# RvY_10535 UDP-glucuronosyltransferase, Ramazzottius varieornatus

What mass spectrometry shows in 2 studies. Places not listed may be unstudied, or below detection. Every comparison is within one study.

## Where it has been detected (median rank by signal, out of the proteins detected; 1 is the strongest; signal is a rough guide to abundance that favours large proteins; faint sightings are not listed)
storage cells [rank 1300 of 2800 (1 study)]
whole body [rank 2000 of 4300 (1 study)]

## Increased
whole adult Ramazzottius varieornatus tardigrades | desiccation followed by 1 h rehydration vs hydrated | 1.7× (n=4)